Protein composition of purified 30S ribosomal subunits from Saccharolobus solfataricus (rows 1–180 of 361)

Ribosomes were isolated from cells of the hyperthermophilic crenarchaeon Saccharolobus solfataricus by pelleting through a sucrose cushion. Small (30S) subunits were then separated from large subunits on sucrose gradients and digested for mass spectrometry. Archaeal ribosomes resemble eukaryotic ones, and this organism belongs to the TACK group, whose small subunits carry eukaryote-type proteins such as eS25, eS26 and eS30. Most of its mRNAs are leaderless, lacking a 5' untranslated region.

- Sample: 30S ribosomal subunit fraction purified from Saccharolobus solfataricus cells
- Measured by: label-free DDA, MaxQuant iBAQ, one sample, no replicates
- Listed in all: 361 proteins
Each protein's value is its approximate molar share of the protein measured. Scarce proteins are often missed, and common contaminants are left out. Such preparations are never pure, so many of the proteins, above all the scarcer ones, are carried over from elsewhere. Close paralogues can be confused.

| rank | gene | protein | abundance (%) |
| --- | --- | --- | --- |
| 1 | rps10 | Small ribosomal subunit protein uS10 | 6.6 |
| 2 | rps12 | Small ribosomal subunit protein uS12 | 6.4 |
| 3 | rps5 | Small ribosomal subunit protein uS5 | 6.2 |
| 4 | SSO6759 | Zn-ribbon containing protein | 5.6 |
| 5 | rps2 | Small ribosomal subunit protein uS2 | 5.5 |
| 6 | rps8e | Small ribosomal subunit protein eS8 | 4.8 |
| 7 | rps4e | Small ribosomal subunit protein eS4 | 4.4 |
| 8 | rps8 | Small ribosomal subunit protein uS8 | 4 |
| 9 | rps9 | Small ribosomal subunit protein uS9 | 3.4 |
| 10 | rps19 | Small ribosomal subunit protein uS19 | 3.4 |
| 11 | rps27e | Small ribosomal subunit protein eS27 | 3.4 |
| 12 | rps3 | Small ribosomal subunit protein uS3 | 3.1 |
| 13 | rps6e | Small ribosomal subunit protein eS6 | 2.9 |
| 14 | rps19E | 30S ribosomal protein S19e | 2.9 |
| 15 | rps17 | Small ribosomal subunit protein uS17 | 2.8 |
| 16 | rps15 | Small ribosomal subunit protein uS15 | 2.3 |
| 17 | rps14 | Small ribosomal subunit protein uS14 | 2.2 |
| 18 | SSO5343 | HVO_2753_ZBP domain-containing protein | 2.2 |
| 19 | rps11 | Small ribosomal subunit protein uS11 | 2.1 |
| 20 | rps7 | Small ribosomal subunit protein uS7 | 1.5 |
| 21 | rps24e | Small ribosomal subunit protein eS24 | 1.4 |
| 22 | SSO0421 | AAA family ATPase | 1.3 |
| 23 | rps3ae | Small ribosomal subunit protein eS1 | 1.3 |
| 24 | SSO1119 | DUF1641 domain-containing protein | 1.3 |
| 25 | rps17e | Small ribosomal subunit protein eS17 | 1.2 |
| 26 | rps13 | Small ribosomal subunit protein uS13 | 1.2 |
| 27 | rps25e | Small ribosomal subunit protein eS25 | 0.94 |
| 28 | rps27ae | Small ribosomal subunit protein eS31 | 0.87 |
| 29 | SSO2632 | DUF1641 domain-containing protein | 0.79 |
| 30 | SSO2373 | KH domain-containing protein | 0.68 |
| 31 | rps4 | Small ribosomal subunit protein uS4 | 0.66 |
| 32 | rps28e | Small ribosomal subunit protein eS28 | 0.52 |
| 33 | flpA | Fibrillarin-like rRNA/tRNA 2'-O-methyltransferase | 0.35 |
| 34 | SSO2629 | Oxidoreductase (Flavoprotein) | 0.32 |
| 35 | SSO0939 | Pre mRNA splicing protein | 0.23 |
| 36 | glpC | Glycerol-3-phosphate dehydrogenase chain C (Anaerobic) (GlpC) | 0.22 |
| 37 | rpl7ae | Large ribosomal subunit protein eL8 | 0.2 |
| 38 | gdhA-4 | Glutamate dehydrogenase | 0.15 |
| 39 | rpl4 | Large ribosomal subunit protein uL4 | 0.13 |
| 40 | fixC | FIXC protein homolog (FixC) | 0.13 |
| 41 | rpo6 | DNA-directed RNA polymerase subunit Rpo6 | 0.12 |
| 42 | SSO2776 | Electron transfert oxidoreductase | 0.12 |
| 43 | zfx-like1 | Ferredoxin like protein (Zfx-like1) | 0.11 |
| 44 | glnA-2 | Glutamine synthetase (Glutamate ammonia ligase) (GS). (GlnA-2) | 0.095 |
| 45 | rpl18e | Large ribosomal subunit protein eL18 | 0.094 |
| 46 | rrp41 | Exosome complex component Rrp41 | 0.092 |
| 47 | zfx-like2 | Ferredoxin like protein (Zfx-like2) | 0.085 |
| 48 | mat | S-adenosylmethionine synthase | 0.084 |
| 49 | glnA | Glutamine synthetase | 0.081 |
| 50 | sdhD | Succinate dehydrogenase subunit D (SdhD) | 0.08 |
| 51 | SSO1063 | FAD_binding_4 domain-containing protein | 0.079 |
| 52 | ppsA-1 | Phosphoenolpyruvate synthase | 0.073 |
| 53 | rpl15 | Large ribosomal subunit protein uL15 | 0.065 |
| 54 | rpl29 | Large ribosomal subunit protein uL29 | 0.065 |
| 55 | Ssol_1835 | Phage protein | 0.064 |
| 56 | etfAB/fixAB | Electron transfer flavoprotein alpha and beta-subunit (EtfAB/fixAB) | 0.064 |
| 57 | SSO2427 | Small heat shock protein hsp20 family | 0.062 |
| 58 | atpD | A-type ATP synthase subunit D | 0.06 |
| 59 | thsC | Thermosome subunit gamma | 0.06 |
| 60 | rpl15e | Large ribosomal subunit protein eL15 | 0.059 |
| 61 | rpo1N | DNA-directed RNA polymerase subunit Rpo1N | 0.057 |
| 62 | rrp42 | Exosome complex component Rrp42 | 0.056 |
| 63 | rrp4 | Exosome complex component Rrp4 | 0.055 |
| 64 | SSO0176 | AAA family ATPase | 0.052 |
| 65 | rpl24 | Large ribosomal subunit protein uL24 | 0.051 |
| 66 | rpl22 | Large ribosomal subunit protein uL22 | 0.05 |
| 67 | atpF | ATP synthase subunit F (AtpF) | 0.048 |
| 68 | rpl5 | Large ribosomal subunit protein uL5 | 0.045 |
| 69 | rpl3 | Large ribosomal subunit protein uL3 | 0.045 |
| 70 | rpo13 | DNA-directed RNA polymerase subunit Rpo13 | 0.044 |
| 71 | SSO0572 | PINc domain-containing protein | 0.043 |
| 72 | fbp | Fructose-1,6-bisphosphate aldolase/phosphatase | 0.043 |
| 73 | rpo2 | DNA-directed RNA polymerase subunit Rpo2 | 0.043 |
| 74 | rpl13 | Large ribosomal subunit protein uL13 | 0.043 |
| 75 | rpl32e | Large ribosomal subunit protein eL32 | 0.04 |
| 76 | rpl10e | Large ribosomal subunit protein uL16 | 0.04 |
| 77 | SSO1010 | NADH dehydrogenase | 0.04 |
| 78 | fdhF-2 | Formate dehydrogenase | 0.037 |
| 79 | SSO2160 | Transcriptional regulator | 0.035 |
| 80 | SSO1514 | Type III-B CRISPR module RAMP protein Cmr4 | 0.034 |
| 81 | nrd | Vitamin B12-dependent ribonucleotide reductase | 0.032 |
| 82 | SSO0985 | Oxidoreductase, putative | 0.031 |
| 83 | pdxT | Pyridoxal 5'-phosphate synthase subunit PdxT | 0.03 |
| 84 | albA1 | DNA/RNA-binding protein Alba 1 | 0.03 |
| 85 | pdxS | Pyridoxal 5'-phosphate synthase subunit PdxS | 0.029 |
| 86 | SSO0099 | UPF0173 metal-dependent hydrolase SSO0099 | 0.028 |
| 87 | rpo1C | DNA-directed RNA polymerase subunit Rpo1C | 0.028 |
| 88 | SSO2635 | AIRS_C domain-containing protein | 0.025 |
| 89 | SSO5866 | Protein translation factor SUI1 homolog | 0.025 |
| 90 | gdhA-2 | Glutamate dehydrogenase 2 | 0.025 |
| 91 | rpl12 | Large ribosomal subunit protein P1 | 0.025 |
| 92 | rpl6 | Large ribosomal subunit protein uL6 | 0.024 |
| 93 | SSO2981 | Epimerase, putative | 0.024 |
| 94 | SSO1806 | ATP-grasp domain-containing protein | 0.023 |
| 95 | dnaG | DNA primase DnaG | 0.022 |
| 96 | rpl2 | Large ribosomal subunit protein uL2 | 0.022 |
| 97 | rpo3 | DNA-directed RNA polymerase subunit Rpo3 | 0.022 |
| 98 | SSO2998 | MR_MLE domain-containing protein | 0.022 |
| 99 | rpl44E | 50S ribosomal protein L44e | 0.022 |
| 100 | rpo7 | DNA-directed RNA polymerase subunit Rpo7 | 0.021 |
| 101 | rpl30 | Large ribosomal subunit protein uL30 | 0.021 |
| 102 | SSO3006 | Alpha-mannosidase | 0.021 |
| 103 | rpl23 | Large ribosomal subunit protein uL23 | 0.02 |
| 104 | cas7a | CRISPR-associated protein Cas7/Csa2 1 | 0.019 |
| 105 | SSO1426 | CRISPR-associated RAMP protein | 0.017 |
| 106 | slaA | S-layer protein A | 0.017 |
| 107 | csl4 | Exosome complex component Csl4 | 0.017 |
| 108 | psmA | Proteasome subunit alpha | 0.017 |
| 109 | SSO0898 | NAD(P)/FAD-dependent oxidoreductase | 0.017 |
| 110 | SSO1432 | CRISPR-associated RAMP protein | 0.016 |
| 111 | rpo12 | DNA-directed RNA polymerase subunit Rpo12 | 0.016 |
| 112 | rpl30e | Large ribosomal subunit protein eL30 | 0.016 |
| 113 | SSO1960 | PHB domain-containing protein | 0.016 |
| 114 | SSO1425 | CRISPR-associated RAMP protein | 0.015 |
| 115 | SSO2710 | TPR_REGION domain-containing protein | 0.015 |
| 116 | SSO2332 | CbiA domain-containing protein | 0.014 |
| 117 | SSO0352 | DNA-binding protein SSO0352 | 0.014 |
| 118 | SSO0428 | Uncharacterized protein SSO0428 | 0.014 |
| 119 | csa2b | CRISPR-associated aCascade subunit Cas7/Csa2 2 | 0.013 |
| 120 | SSO1430 | CRISPR-associated RAMP protein | 0.012 |
| 121 | spt5 | Transcription elongation factor Spt5 | 0.012 |
| 122 | SSO1429 | Cas_APE2256 domain-containing protein | 0.012 |
| 123 | SSO2822 | DUF1641 domain-containing protein | 0.011 |
| 124 | SSO1100 | 30S ribosomal protein S24e | 0.011 |
| 125 | rpo4 | DNA-directed RNA polymerase subunit Rpo4 | 0.011 |
| 126 | nnrD | Bifunctional NAD(P)H-hydrate repair enzyme | 0.011 |
| 127 | SSO1042 | UPF0201 protein SSO1042 | 0.011 |
| 128 | rpl10 | Large ribosomal subunit protein uL10 | 0.01 |
| 129 | rpl19e | Large ribosomal subunit protein eL19 | 0.01 |
| 130 | rpl37ae | Large ribosomal subunit protein eL43 | 0.01 |
| 131 | SSO1431 | CRISPR-associated protein Cas5 | 0.01 |
| 132 | rpl34e | Large ribosomal subunit protein eL34 | 0.0097 |
| 133 | rpl13e | Large ribosomal subunit protein eL13 | 0.0094 |
| 134 | SSO1510 | Type III-B CRISPR module RAMP protein Cmr6 | 0.0092 |
| 135 | metE-1 | 5-methyltetrahydropteroyltriglutamate-homocysteine methyltransferase (MetE-1) | 0.0092 |
| 136 | SSO2310 | Lactamase_B domain-containing protein | 0.0089 |
| 137 | tbp | TATA-box-binding protein | 0.0085 |
| 138 | rpo10 | DNA-directed RNA polymerase subunit Rpo10 | 0.0079 |
| 139 | SSO2892 | Oxidoreductase | 0.0079 |
| 140 | SSO0386 | RNase aCSPSF2 | 0.0075 |
| 141 | SSO0273 | DUF1246 domain-containing protein | 0.0074 |
| 142 | SSO1428 | HD domain-containing protein | 0.0072 |
| 143 | pfdA | Prefoldin subunit alpha | 0.0072 |
| 144 | rpl18a | Large ribosomal subunit protein eL20 | 0.0071 |
| 145 | SSO2665 | Muconate cycloisomerase related protein | 0.0069 |
| 146 | SSO2575 | PDZ domain-containing protein | 0.0069 |
| 147 | HFC64_14490 | 30S ribosomal protein S26 | 0.0065 |
| 148 | glcF | Glycolate oxidase iron-sulfur subunit. (GlcF) | 0.0065 |
| 149 | creN7 | Chromatin protein Cren7 | 0.0064 |
| 150 | psmB2 | Proteasome subunit beta 2 | 0.0063 |
| 151 | leuC | 3-isopropylmalate dehydratase large subunit | 0.0062 |
| 152 | SSO0961 | Arcadin_1 domain-containing protein | 0.0062 |
| 153 | SSO1427 | CRISPR-associated RAMP protein | 0.0058 |
| 154 | atpB | A-type ATP synthase subunit B | 0.0057 |
| 155 | psmB1 | Proteasome subunit beta 1 | 0.0055 |
| 156 | SSO1126 | Peroxiredoxin | 0.0055 |
| 157 | SSO2983 | Glycos_transf_1 domain-containing protein | 0.0054 |
| 158 | argF | Ornithine carbamoyltransferase | 0.0052 |
| 159 | rpl1 | Large ribosomal subunit protein uL1 | 0.0052 |
| 160 | ppsA-2 | Pyruvate, water dikinase | 0.0051 |
| 161 | cmr2 | CRISPR system CMR subunit Cmr2 | 0.005 |
| 162 | sod | Superoxide dismutase [Fe] | 0.0049 |
| 163 | SSO0429 | V-type ATP synthase subunit C | 0.0049 |
| 164 | SSO2282 | Conserved domain protein | 0.0049 |
| 165 | SSO0029 | CBS domain-containing protein | 0.0049 |
| 166 | cmr5 | CRISPR system CMR subunit Cmr5 | 0.0048 |
| 167 | SSO0820 | Glyco_trans_2-like domain-containing protein | 0.0048 |
| 168 | SSO0104 | Uncharacterized aminotransferase SSO0104 | 0.0046 |
| 169 | SSO1388 | Uncharacterized protein | 0.0045 |
| 170 | SSO0925 | ABC transporter | 0.0044 |
| 171 | cutB-1 | Carbon monoxide dehydrogenase, medium chain. (CutB-1) | 0.0044 |
| 172 | atpA | A-type ATP synthase subunit A | 0.0043 |
| 173 | srp19 | Signal recognition particle 19 kDa protein | 0.0042 |
| 174 | SSO1621 | Glycosyltransferase | 0.0042 |
| 175 | snRNP-2 | Putative snRNP Sm-like protein | 0.004 |
| 176 | cmr3 | CRISPR system CMR subunit Cmr3 | 0.0039 |
| 177 | glnA-3 | Glutamine synthetase (Glutamate ammonia ligase) (GS). (GlnA-3) | 0.0038 |
| 178 | SSO1273 | SBP_bac_5 domain-containing protein | 0.0038 |
| 179 | SSO2960 | NADH dehydrogenase | 0.0036 |
| 180 | thrB | Homoserine kinase | 0.0034 |

Universal and eukaryote-type small-subunit proteins such as uS10, uS12, uS5 and eS8 fill the top of the list, alongside small uncharacterized zinc-ribbon and domain-of-unknown-function proteins, some of which may be newly recognised subunit components; eS25 and eS31 are also detected further down. Large-subunit proteins such as eL8 and uL4 appear only at low levels, consistent with good separation of the two subunits. Values are each protein's share of the total molar (iBAQ) signal in the sample, not absolute amounts.